**Hydrogen peroxide response of a yeast strain expressing only eIF4G1**

In this Saccharomyces cerevisiae strain (BY4742 background), eIF4G1 (TIF4631) is the only eIF4G, the scaffold of the cap-binding eIF4F translation initiation complex. It is expressed at about the level of total eIF4G in wild-type cells. Exponentially growing cells in synthetic complete glucose medium were exposed to 0.4 mM hydrogen peroxide for 1 h and compared with untreated cells of the same strain. The two yeast eIF4G isoforms have been considered functionally redundant, but this study finds that eIF4G1 is specifically required for the translational response to oxidative stress.

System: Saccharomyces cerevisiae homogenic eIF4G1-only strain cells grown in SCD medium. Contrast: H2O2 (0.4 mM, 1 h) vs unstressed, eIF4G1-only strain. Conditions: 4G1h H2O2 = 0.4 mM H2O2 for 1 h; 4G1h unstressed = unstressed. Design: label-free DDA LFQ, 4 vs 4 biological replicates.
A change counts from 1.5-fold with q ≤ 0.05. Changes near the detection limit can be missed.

Of 1020 proteins tested, 23 were higher and 11 lower in “4G1h H2O2” than in “4G1h unstressed”.

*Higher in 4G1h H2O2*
GPX2 (Glutathione peroxidase-like peroxiredoxin 2): 3.4-fold, 4/4 agree; GRE2 (NADPH-dependent methylglyoxal reductase GRE2): 3.1-fold, 4/4 agree; CCP1 (Cytochrome c peroxidase, mitochondrial): 3-fold, 4/4 agree; HSP31 (Glutathione-independent glyoxalase HSP31): 2.5-fold, 4/4 agree; PRX1 (Peroxiredoxin PRX1, mitochondrial): 2.5-fold, 4/4 agree; TRX2 (Thioredoxin-2): 2.4-fold, 4/4 agree; TRR1 (Thioredoxin reductase 1): 2.4-fold, 4/4 agree; CTT1 (Catalase T): 2.3-fold, 4/4 agree; YLR460C/YCR102C (Uncharacterized protein YLR460C): 2.1-fold, 4/4 agree; SOD2 (Superoxide dismutase [Mn], mitochondrial): 1.8-fold, 4/4 agree; TDH1 (Glyceraldehyde-3-phosphate dehydrogenase 1): 1.8-fold, 4/4 agree; GOR1 (Glyoxylate reductase 1): 1.8-fold, 4/4 agree; APE1 (Vacuolar aminopeptidase 1): 1.7-fold, 4/4 agree; TFS1 (Carboxypeptidase Y inhibitor): 1.7-fold, 4/4 agree; HIS5 (Histidinol-phosphate aminotransferase): 1.6-fold, 4/4 agree; GRX2 (Glutaredoxin-2): 1.6-fold, 4/4 agree; PGM2 (Phosphoglucomutase 2): 1.6-fold, 4/4 agree; ADH6 (NADP-dependent alcohol dehydrogenase 6): 1.6-fold, 4/4 agree; HXK1 (Hexokinase-1): 1.5-fold, 4/4 agree.

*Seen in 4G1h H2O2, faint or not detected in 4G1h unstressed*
TSA2 (Peroxiredoxin TSA2): 4/4 replicates; SRX1 (Sulfiredoxin): 4/4 replicates; HBN1 (Putative nitroreductase HBN1): 4/4 replicates; YML131W (Uncharacterized membrane protein YML131W): 4/4 replicates.

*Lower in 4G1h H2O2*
SCP160 (Protein SCP160): 1.9-fold, 4/4 agree; GAS1 (1,3-beta-glucanosyltransferase GAS1): 1.8-fold, 4/4 agree; MHP1 (MAP-homologous protein 1): 1.6-fold, 4/4 agree; CDC60 (Leucine--tRNA ligase, cytoplasmic): 1.6-fold, 4/4 agree; NEW1 ([NU+] prion formation protein 1): 1.6-fold, 4/4 agree; YEF3 (Elongation factor 3A): 1.6-fold, 4/4 agree; XRN1 (5'-3' exoribonuclease 1): 1.6-fold, 4/4 agree; ADE6 (Phosphoribosylformylglycinamidine synthase): 1.5-fold, 4/4 agree; TIF4631 (Eukaryotic initiation factor 4F subunit p150): 1.5-fold, 4/4 agree; SPT6 (Transcription elongation factor SPT6): 1.5-fold, 4/4 agree; VAS1 (Valine--tRNA ligase, mitochondrial): 1.5-fold, 4/4 agree.

Antioxidant enzymes lead the increases: GPX2, CCP1, PRX1, the thioredoxin system, catalase T (CTT1) and SOD2. SRX1 and TSA2 were detected only after peroxide. Decreased proteins include translation-related factors such as SCP160, YEF3, NEW1 and leucyl-tRNA synthetase, as well as eIF4G1 (TIF4631) itself.